**C03G6.17, DUF1248 domain-containing protein, Caenorhabditis elegans [O01460]**

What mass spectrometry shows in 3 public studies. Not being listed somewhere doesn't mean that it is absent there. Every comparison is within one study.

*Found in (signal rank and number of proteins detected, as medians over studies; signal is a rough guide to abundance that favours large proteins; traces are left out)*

• dauer larva: #1600 of 3100 (1 study)
• whole body: #3100 of 4900 (2 studies, 2700 to 3500)

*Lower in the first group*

• whole daf-2(e1370) mutant Caenorhabditis elegans larvae | L3 larvae (exiting dauer) vs dauer larvae | 5× (n=3)